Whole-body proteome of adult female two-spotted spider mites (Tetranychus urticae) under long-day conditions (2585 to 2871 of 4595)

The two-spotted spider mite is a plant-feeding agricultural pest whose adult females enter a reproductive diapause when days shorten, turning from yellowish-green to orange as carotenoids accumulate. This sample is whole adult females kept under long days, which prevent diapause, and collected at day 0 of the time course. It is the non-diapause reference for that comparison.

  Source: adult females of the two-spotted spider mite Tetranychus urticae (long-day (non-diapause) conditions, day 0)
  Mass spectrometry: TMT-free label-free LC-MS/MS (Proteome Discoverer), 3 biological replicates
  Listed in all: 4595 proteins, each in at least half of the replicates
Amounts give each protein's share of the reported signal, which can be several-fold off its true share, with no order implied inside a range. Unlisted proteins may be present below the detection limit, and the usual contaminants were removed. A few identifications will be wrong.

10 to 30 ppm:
  tetur01g00160, length:604 (n/a) (unnamed protein product)
  tetur01g00800, length:369 (n/a) (LUC7-like)
  tetur01g01210, length:131 (n/a) (SJCHGC06741 protein)
  tetur01g01350, length:742 (S6k) (RPS6-p70 ribosomal S6 kinase (S6k)) (n/a) (unnamed protein product)
  tetur01g01520, length:188 (n/a) (Apolipoprotein D precursor, putative)
  tetur01g01730, length:83 (IGL) (Igloo / neuromodulin homologue) (n/a) (PREDICTED: sperm autoantigenic protein 17-like)
  tetur01g02730, length:268 (n/a) (dentin sialophosphoprotein)
  tetur01g02750, length:144 (n/a) (DNA-directed RNA polymerase II subunit RPB4)
  tetur01g03170, length:469 (n/a) (prolactin regulatory element-binding protein)
  tetur01g03290, length:212 (n/a) (mitochondrial ribosomal protein, S34, putative)
  tetur01g03540, length:153 (n/a) (Hypothetical protein)
  tetur01g03800, length:172 (LDLR1) (Low Density Lipoprotein Receptor, putative) (n/a) (Hypothetical protein)
  tetur01g03860, length:813 (n/a) (unnamed protein product)
  tetur01g05690, length:439 (n/a) (Glycosyltransferase, MGT)
  tetur01g06540, length:866 (n/a) (Nup98)
  tetur01g08770, length:782 (n/a) (unnamed protein product)
  tetur01g08950, length:193 (n/a) (polyamine oxidase)
  tetur01g09860, length:502 (n/a) (UBX domain-containing protein)
  tetur01g11470, length:204 (n/a) (isochorismatase domain-containing protein 1)
  tetur01g11910, length:544 (CHIT 1) (chitinase) (CHIT 1) (chitinase)
  tetur01g12260, length:319 (n/a) (transcription elongation factor A (SII) 1) (n/a) (PREDICTED: similar to Transcription elongation factor A)
  tetur01g12560, length:844 (n/a) (85 kDa calcium-independent phospholipase A2)
  tetur01g13820, length:727 (n/a) (unnamed protein product)
  tetur01g14180, length:561 (TuCCE-12) (Carboxyl/cholinesterase)
  tetur01g14430, length:706 (n/a) (RAD21 homolog)
  tetur01g14610, length:174 (n/a) (Ubiquitin-conjugating enzyme E2 A)
  tetur01g15410, length:159 (n/a) (succinate dehydrogenase assembly factor 2, mitochondrial precursor)
  tetur01g15660, length:200 (CBX1) (Chromobox protein homolog)
  tetur01g15720, length:573 (csw) (corkscrew) (n/a) (PREDICTED: similar to protein tyrosine phosphatase, non-receptor type 11)
  tetur02g00150, length:117 (n/a) (DNA-directed RNA polymerase II subunit J)
  tetur02g01040, length:221 (n/a) (mitochondrial ribosomal protein L54)
  tetur02g01140, length:432 (n/a) (histone acetyltransferase type B catalytic subunit)
  tetur02g01180, length:641 (n/a) (unnamed protein product)
  tetur02g02070, length:326 (n/a) (mesoderm-specific transcript homolog protein)
  tetur02g02310, length:58 (n/a) (Hypothetical protein)
  tetur02g02360, length:400 (n/a) (guanine nucleotide-binding protein G)
  tetur02g03950, length:121 (n/a) (lipophorin receptor)
  tetur02g04030, length:568 (TuCCE-14-nrl) (Carboxyl/cholinesterase, similar to neuroligin)
  tetur02g04550, length:441 (n/a) (CG11475)
  tetur02g05330, length:409 (n/a) (protein TSSC1)
  tetur02g05370, length:132 (n/a) (mitochondrial import inner membrane translocase subunit Tim16)
  tetur02g05420, length:484 (n/a) (unnamed protein product)
  tetur02g05630, length:1148 (n/a) (N-terminal kinase-like protein)
  tetur02g05810, length:247 (n/a) (TSC22 domain family protein 1 isoform 1)
  tetur02g07020, length:215 (n/a) (PREDICTED: hypothetical protein)
  tetur02g07210, length:674 (n/a) (DNA ligase 1)
  tetur02g08330, length:437 (n/a) (cleavage stimulation factor subunit 1)
  tetur02g08710, length:1473 (n/a) (telomerase-binding protein EST1A)
  tetur02g08910, length:598 (n/a) (PREDICTED: similar to Serine/threonine-protein kinase WNK3)
  tetur02g08960, length:351 (n/a) (MAP kinase-activated protein kinase 3)
  tetur02g09850, length:194 (n/a) (Glycosyltransferase, MGT)
  tetur02g10780, length:182 (n/a) (transmembrane protein 85)
  tetur02g10800, length:212 (n/a) (CG6094)
  tetur02g11070, length:2251 (n/a) (brefeldin A-inhibited guanine nucleotide-exchange protein 1)
  tetur02g11330, length:280 (n/a) (Hypothetical protein)
  tetur02g13130, length:377 (n/a) (unnamed protein product)
  tetur02g13460, length:358 (n/a) (very acidic salivary protein)
  tetur02g14551, length:551 (TuCCE-18) (Carboxyl/cholinesterase) (TuCCE-18) (hypothetical protein) (n/a) (hypothetical protein)
  tetur02g15186, length:101 (n/a) (n/a)
  tetur03g01260, length:218 (n/a) (hypothetical protein)
  tetur03g02090, length:311 (n/a) (deoxyhypusine hydroxylase)
  tetur03g02620, length:1005 (n/a) (mannose-6-phosphate/insulin-like growth factor II receptor)
  tetur03g02970, length:484 (n/a) (PREDICTED: PAB-dependent poly)
  tetur03g03160, length:1303 (n/a) (unnamed protein product)
  tetur03g03440, length:795 (n/a) (PREDICTED: similar to oxidase/peroxidase)
  tetur03g03950, length:520 (CYP392C1) (Cytochrome P450 - CYP392C1)
  tetur03g04440, length:3707 (n/a) (cubilin) (n/a) (PREDICTED: similar to cubilin) (n/a) (PREDICTED: similar to cubilin)
  tetur03g06560, length:627 (n/a) (nuclear pore complex protein Nup85)
  tetur03g06640, length:969 (n/a) (PREDICTED: MMS19-like)
  tetur03g07520, length:836 (RPTP1) (Receptor Protein Tyrosine Phosphatase) (RPTP1) (Receptor Protein Tyrosine Phosphatase) (n/a) (unnamed protein product)
  tetur03g07890, length:911 (n/a) (unnamed protein product) (n/a) (unnamed protein product)
  tetur03g08360, length:70 (n/a) (60S ribosomal protein L31)
  tetur03g08660, length:1077 (n/a) (SWI/SNF-related matrix-associated actin-dependent regulator of chromatin subfamily A member 5)
  tetur03g08710, length:274 (n/a) (Hypothetical protein)
  tetur03g08820, length:126 (SSPB4) (Small secreted protein, family B) (n/a) (Hypothetical protein)
  tetur03g09060, length:1210 (n/a) (hypothetical protein)
  tetur03g09420, length:205 (n/a) (mitochondrial ribosomal protein L43)
  tetur03g09470, length:291 (n/a) (abhydrolase domain-containing protein FAM108C1)
  tetur03g09650, length:252 (n/a) (DnaJ)
  tetur03g09670, length:114 (n/a) (C12orf31 homolog)
  tetur03g09790, length:160 (n/a) (Hypothetical protein)
  tetur03g09800, length:1495 (TuABCC-10) (ABC-transporter, class C)
  tetur04g00100, length:364 (Orcokinin) (Neuropeptide precursor)
  tetur04g00670, length:1810 (n/a) (cleavage and polyadenylation specificity factor subunit 1)
  tetur04g01100, length:806 (n/a) (Rho guanine nucleotide exchange factor)
  tetur04g01140, length:138 (n/a) (conserved hypothetical protein)
  tetur04g02630, length:184 (n/a) (PREDICTED: similar to mitochondrial ribosomal protein L40 CG5242-PA)
  tetur04g03180, length:897 (n/a) (flocculin)
  tetur04g05250, length:380 (n/a) (nicalin homolog)
  tetur04g06400, length:145 (n/a) (Nematode AStacin protease family member)
  tetur04g06620, length:688 (n/a) (lethal)
  tetur04g07050, length:352 (n/a) (sorbitol dehydrogenase)
  tetur04g07130, length:3103 (n/a) (conserved hypothetical protein)
  tetur04g07450, length:70 (n/a) (H/ACA ribonucleoprotein complex subunit 3)
  tetur04g07460, length:513 (n/a) (flap endonuclease 1)
  tetur04g07980, length:466 (n/a) (conserved hypothetical protein)
  tetur04g08080, length:323 (n/a) (PREDICTED: hypothetical protein)
  tetur04g08140, length:271 (n/a) (arrestin domain-containing protein, putative)
  tetur04g09494, length:404 (n/a) (n/a)
  tetur05g00900, length:319 (n/a) (unnamed protein product)
  tetur05g01460, length:171 (n/a) (Hypothetical protein)
  tetur05g01530, length:298 (n/a) (39S ribosomal protein L15, mitochondrial precursor)
  tetur05g05330, length:250 (n/a) (C14orf166)
  tetur05g05640, length:373 (HESP3) (Highly Expressed Secreted Protein Family) (n/a) (Hypothetical protein)
  tetur05g08050, length:674 (CIN) (molybdenum cofactor synthesis protein cinnamon (gephyrin))
  tetur05g08160, length:250 (n/a) (unnamed protein product)
  tetur05g09100, length:655 (n/a) (PREDICTED: transmembrane protein 62)
  tetur06g00450, length:258 (n/a) (intradiol ring-cleavage dioxygenase)
  tetur06g01840, length:177 (n/a) (hypothetical protein IscW_ISCW010759)
  tetur06g02820, length:539 (CYP392E3) (Cytochrome P450 - CYP392E3)
  tetur06g03220, length:851 (n/a) (fasciclin ii)
  tetur06g03840, length:183 (n/a) (Probable ribosome biogenesis protein RLP24)
  tetur06g04030, length:619 (n/a) (SFRS protein kinase 1)
  tetur06g04510, length:252 (n/a) (Hypothetical protein)
  tetur06g05450, length:554 (n/a) (BCL2/adenovirus E1B 19 kDa protein-interacting protein) (n/a) (unnamed protein product)
  tetur06g05460, length:390 (prune) (prune, DHH phosphoesterase) (n/a) (prune) (n/a) (prune)
  tetur06g05630, length:188 (n/a) (Hypothetical protein)
  tetur06g06340, length:428 (n/a) (probable saccharopine dehydrogenase)
  tetur07g00540, length:437 (n/a) (PREDICTED: similar to mKIAA0840 protein)
  tetur07g01260, length:94 (n/a) (U6 snRNA-associated Sm-like protein LSm4)
  tetur07g01940, length:481 (n/a) (protein kinase C and casein kinase substrate in neurons protein 1)
  tetur07g02850, length:215 (n/a) (nucleolar protein 11)
  tetur07g02960, length:352 (n/a) (U5 small nuclear ribonucleoprotein 40 kDa protein)
  tetur07g03280, length:363 (n/a) (Hypothetical protein)
  tetur07g03830, length:498 (n/a) (N-acetyllactosaminide beta-1,3-N-acetylglucosaminyltransferase, putative)
  tetur07g03950, length:750 (n/a) (acylamino-acid-releasing enzyme)
  tetur07g04040, length:852 (n/a) (PREDICTED: neural precursor cell expressed, developmentally down-regulated 4-like)
  tetur07g05160, length:182 (TeturLY6_UPAR9) (LY6_UPAR protein) (n/a) (Three finger domain protein (TFD)) (n/a) (hypothetical protein LOC100160953)
  tetur07g05350, length:1361 (n/a) (bromodomain-containing protein 2)
  tetur07g05980, length:132 (n/a) (PREDICTED: sulfiredoxin-1-like)
  tetur07g06430, length:436 (n/a) (Glycosyltransferase, MGT)
  tetur07g08047, length:112 (n/a) (n/a)
  tetur08g00090, length:123 (n/a) (Hypothetical protein)
  tetur08g00420, length:286 (n/a) (metaxin 1)
  tetur08g00970, length:147 (n/a) (FUN14 domain-containing protein 1)
  tetur08g01920, length:180 (n/a) (NADH-ubiquinone oxidoreductase ashi subunit)
  tetur08g01930, length:687 (n/a) (hypothetical protein)
  tetur08g02160, length:421 (n/a) (ubiquitin-associated domain-containing protein 1)
  tetur08g02970, length:266 (n/a) (Hypothetical protein)
  tetur08g03610, length:565 (n/a) (poly)
  tetur08g03650, length:280 (n/a) (pantophysin)
  tetur08g03850, length:353 (n/a) (unnamed protein product)
  tetur08g03970, length:185 (n/a) (riboflavin kinase)
  tetur08g04180, length:253 (n/a) (Hypothetical protein)
  tetur08g04750, length:113 (Roc1a) (Roc1a) (n/a) (RING-box protein 1)
  tetur08g05640, length:501 (n/a) (unnamed protein product)
  tetur08g06870, length:529 (n/a) (PREDICTED: similar to sodium-dependent phosphate transporter)
  tetur08g06990, length:2466 (DDT) (fetal alzheimer antigen falz) (DDT) (DDT domain)
  tetur08g07070, length:251 (n/a) (mitochondrial ribosomal protein L24)
  tetur08g07790, length:219 (n/a) (Hypothetical protein)
  tetur08g07840, length:1379 (n/a) (unnamed protein product)
  tetur09g01020, length:175 (n/a) (Hypothetical protein)
  tetur09g01250, length:306 (n/a) (transmembrane protein 68)
  tetur09g01910, length:2457 (n/a) (hypothetical protein TRIADDRAFT_59475)
  tetur09g04770, length:127 (TuCPI-2) (Cystatin)
  tetur09g05480, length:245 (n/a) (musashi homolog 2)
  tetur10g00190, length:1292 (n/a) (unnamed protein product)
  tetur10g00310, length:464 (TuLeg-1) (Legumain)
  tetur10g00760, length:421 (n/a) (unnamed protein product)
  tetur10g00810, length:375 (C9-114) (Conserved Protein of Unknown Function in the DUF171 family) (n/a) (PREDICTED: CG12128-like)
  tetur10g02320, length:2755 (n/a) (PREDICTED: similar to Inositol 1,4,5-trisphosphate receptor type 1)
  tetur10g02510, length:292 (n/a) (Golgi phosphoprotein 3)
  tetur10g02650, length:181 (n/a) (Myosin regulatory light chain 2, smooth muscle isoform)
  tetur10g04610, length:157 (n/a) (Single-stranded DNA-binding protein, mitochondrial precursor)
  tetur10g04720, length:498 (n/a) (rab3 GTPase-activating protein catalytic subunit)
  tetur10g05080, length:226 (n/a) (caveolin-1)
  tetur11g00330, length:209 (n/a) (ATP synthase subunit s, mitochondrial precursor)
  tetur11g00580, length:184 (UBCH2) (Ubiquitin-conjugating enzyme E2) (n/a) (unknown)
  tetur11g00810, length:818 (n/a) (Hypothetical protein)
  tetur11g01440, length:635 (n/a) (peroxisomal carnitine O-octanoyltransferase)
  tetur11g02060, length:1502 (TuABCC-27) (ABC-transporter, class C)
  tetur11g03050, length:229 (n/a) (phosphoserine phosphatase)
  tetur11g04310, length:241 (n/a) (FAD synthetase, putative)
  tetur11g04430, length:379 (n/a) (PREDICTED: similar to kelch domain containing 3)
  tetur11g04820, length:517 (n/a) (phytoene dehydrogenase) (n/a) (phytoene dehydrogenase)
  tetur12g00250, length:184 (n/a) (peptidylprolyl isomerase H)
  tetur12g00880, length:70 (n/a) (cysteine and glycine-rich protein 3)
  tetur12g02500, length:235 (n/a) (mitochondrial ribosomal protein L17)
  tetur12g03040, length:174 (TuCPI-1) (Cystatin)
  tetur13g00310, length:917 (n/a) (PREDICTED: hypothetical protein)
  tetur13g02410, length:235 (n/a) (hypothetical protein)
  tetur13g03310, length:321 (n/a) (hypothetical protein)
  tetur13g04110, length:277 (n/a) (exosome complex RNA-binding protein Rrp42)
  tetur14g02550, length:671 (n/a) (unnamed protein product)
  tetur14g02670, length:194 (n/a) (unnamed protein product)
  tetur14g03260, length:2109 (n/a) (serine/threonine protein kinase)
  tetur15g01010, length:615 (n/a) (cationic amino acid transporter)
  tetur15g02720, length:87 (n/a) (NADH dehydrogenase)
  tetur15g02800, length:550 (n/a) (histone acetyltransferase)
  tetur15g02850, length:372 (TuCas-3) (Caspase)
  tetur15g03030, length:356 (n/a) (mitochondrial ribosomal protein L3)
  tetur15g03160, length:146 (n/a) (adenylyltransferase and sulfurtransferase MOCS3)
  tetur15g03440, length:503 (n/a) (U4/U6 small nuclear ribonucleoprotein Prp31)
  tetur15g03610, length:1631 (n/a) (PREDICTED: similar to transcriptional co-repressor Sin3A)
  tetur15g03760, length:490 (n/a) (X-prolyl aminopeptidase)
  tetur16g00220, length:79 (n/a) (unnamed protein product)
  tetur16g00720, length:466 (n/a) (DNA polymerase delta subunit 2)
  tetur16g02190, length:531 (n/a) (PREDICTED: hypothetical protein)
  tetur16g02240, length:466 (SP25/M) (Serine protease, multidomain) (SP25) (Serine protease)
  tetur16g02420, length:483 (CCEinc-12) (Carboxyl/cholinesterase, incomplete)
  tetur17g01680, length:213 (n/a) (TGF-beta-inducible nuclear protein 1)
  tetur17g01740, length:847 (n/a) (N-acetylated alpha-linked acidic dipeptidase 2)
  tetur17g02090, length:203 (n/a) (Transmembrane emp24 domain-containing protein 2 precursor)
  tetur18g01700, length:423 (n/a) (3-oxoacyl-)
  tetur18g01940, length:606 (n/a) (Kelch motif family protein)
  tetur18g03520, length:207 (BCAS2) (BCAS2 protein
  tetur19g00160, length:434 (n/a) (medium-chain specific acyl-CoA dehydrogenase, mitochondrial precursor)
  tetur19g00330, length:254 (n/a) (U2 small nuclear ribonucleoprotein A')
  tetur19g00850, length:688 (TuCCE-41-AChE) (Acetyl-cholinesterase)
  tetur19g01910, length:138 (n/a) (unnamed protein product)
  tetur19g02880, length:98 (n/a) (Hypothetical protein)
  tetur19g03180, length:203 (n/a) (Hypothetical protein)
  tetur20g00240, length:388 (n/a) (PREDICTED: similar to RNA binding motif protein 28)
  tetur20g00800, length:276 (n/a) (NFU1 iron-sulfur cluster scaffold homolog)
  tetur20g01310, length:232 (n/a) (PREDICTED: NADH dehydrogenase)
  tetur20g01370, length:455 (n/a) (unnamed protein product)
  tetur20g01490, length:110 (n/a) (Hypothetical protein)
  tetur20g01870, length:619 (n/a) (PREDICTED: antigen p97)
  tetur20g02630, length:162 (TeturLY6_UPAR17) (LY6_UPAR protein) (n/a) (Three finger domain protein (TFD)) (n/a) (conserved hypothetical protein)
  tetur20g02650, length:331 (n/a) (transcription factor with AP2 domain)
  tetur20g03120, length:234 (n/a) (Transmembrane emp24 domain-containing protein 5 precursor)
  tetur21g01170, length:471 (n/a) (dimethylaniline monooxygenase)
  tetur22g00160, length:128 (n/a) (40S ribosomal protein S17)
  tetur22g00290, length:252 (n/a) (cysteine-rich trypsin inhibitor) (n/a) (PREDICTED: hypothetical protein)
  tetur22g00440, length:189 (n/a) (glycosyl transferase)
  tetur22g00850, length:485 (n/a) (RNA polymerase II-associated factor 1 homolog)
  tetur22g01530, length:227 (n/a) (lethal)
  tetur22g01990, length:443 (n/a) (translocation protein SEC62)
  tetur22g02320, length:319 (YL1) (vacuolar protein sorting-associated protein 72)
  tetur23g00500, length:160 (n/a) (PREDICTED: filamin B, beta)
  tetur23g01310, length:138 (EDRP1) (Glu/Asp-rich Low Complexity protein) (n/a) (hypothetical protein)
  tetur23g01600, length:255 (n/a) (secreted salivary gland peptide, putative)
  tetur247g00010, length:424 (n/a) (ATG4 autophagy related 4 homolog A)
  tetur24g00080, length:351 (n/a) (THO complex subunit 6 homolog)
  tetur24g00200, length:734 (n/a) (Hypothetical protein)
  tetur24g01090, length:774 (n/a) (prestin)
  tetur24g02170, length:198 (n/a) (SUMO-activating enzyme subunit 2)
  tetur24g02180, length:449 (n/a) (SUMO-activating enzyme subunit 2)
  tetur25g01050, length:305 (n/a) (BRCA2 and CDKN1A-interacting protein)
  tetur25g01140, length:190 (n/a) (Trafficking protein particle complex subunit 5)
  tetur25g01630, length:676 (n/a) (non-ribosomal peptide synthetase)
  tetur25g01820, length:743 (n/a) (conserved hypothetical protein)
  tetur25g01840, length:250 (n/a) (Hypothetical protein)
  tetur25g01930, length:720 (n/a) (arginine N-methyltransferase) (n/a) (RecName: Full)
  tetur26g00780, length:341 (n/a) (Hypothetical protein)
  tetur26g01140, length:312 (n/a) (cytosolic Fe-S cluster assembly factor NUBP1)
  tetur26g01440, length:333 (n/a) (unnamed protein product)
  tetur26g01470, length:508 (CYP385C1) (Cytochrome P450 - CYP385C1)
  tetur26g01620, length:868 (n/a) (periodic tryptophan protein 2 homolog)
  tetur26g01900, length:203 (n/a) (vacuolar protein sorting-associated protein 28 homolog)
  tetur27g00040, length:709 (FOXK1) (Forkhead box protein K1)
  tetur27g01440, length:204 (n/a) (unnamed protein product)
  tetur27g02290, length:667 (n/a) (conserved hypothetical protein)
  tetur27g02390, length:213 (n/a) (THO complex subunit 7 homolog)
  tetur28g00050, length:320 (n/a) (THO complex subunit 3)
  tetur28g00110, length:71 (n/a) (Hypothetical protein)
  tetur28g00580, length:460 (n/a) (phosphatidylinositol-4-phosphate 5-kinase, type I, alpha)
  tetur28g01520, length:177 (n/a) (Programmed cell death protein 6)
  tetur28g01860, length:382 (n/a) (peroxisomal biogenesis factor 3)
  tetur28g02210, length:315 (n/a) (WD repeat-containing protein 82)
  tetur29g01050, length:182 (n/a) (PREDICTED: protein tyrosine phosphatase 4a1-like)
  tetur29g01090, length:304 (n/a) (translation initiation factor eIF-2B subunit alpha)
  tetur29g01400, length:244 (TK-1) (Neuropeptide precursor) (TK) (Neuropeptide precursor)
  tetur30g02190, length:852 (HR78-like) (Possible homolog of the DHR78 (NR2D1)) (NR2C-like) (NR2C/D-like nuclear receptor)
  tetur31g00400, length:66 (n/a) (Hypothetical protein)
  tetur31g01240, length:114 (n/a) (unnamed protein product)
  tetur31g01330, length:220 (TuGSTd15) (Glutathione S-transferase, class delta)
  tetur31g01390, length:215 (TuGSTd16) (Glutathione S-transferase, class delta)
  tetur31g01750, length:826 (n/a) (RNA binding motif protein 19)
  tetur31g01810, length:351 (n/a) (hypothetical protein IscW_ISCW001432)
  tetur32g00900, length:491 (n/a) (unnamed protein product)
  tetur32g01030, length:353 (n/a) (DnaJ)
  tetur32g01570, length:582 (n/a) (intron-binding protein aquarius)
  tetur32g01910, length:245 (n/a) (Hypothetical protein)
  tetur32g02170, length:822 (n/a) (PREDICTED: tripartite motif protein 2-like)
  tetur36g00440, length:977 (zfp) (zinc finger protein 598) (n/a) (zinc finger protein 598)
  tetur36g01110, length:163 (GRSP12) (Glycine-rich secreted protein) (GYGSP3) (Secreted protein with GYG repeats) (n/a) (Hypothetical protein)
  tetur36g01340, length:1014 (n/a) (transportin-3)
  tetur37g00020, length:370 (n/a) (protein NDRG3)
  tetur37g00070, length:199 (n/a) (5-formyltetrahydrofolate cyclo-ligase)
  tetur37g00830, length:410 (n/a) (RNA-binding protein NOB1)
  tetur39g00070, length:138 (n/a) (Histone deacetylase complex subunit SAP18)
  tetur39g00700, length:1369 (Vg3) (Vitellogenin 3) (Vg3a) (Vitellogenin 3a) (Vg3) (Vitellogenin 3) (Vg3) (Vitellogenin 3)
  tetur39g00740, length:171 (n/a) (vitellogenin1)
  tetur43g00020, length:1742 (Vg4) (Vitellogenin 4)
  tetur43g00290, length:631 (n/a) (unnamed protein product)
  tetur640g00020, length:210 (n/a) (trans-1,2-dihydrobenzene-1,2-diol dehydrogenase)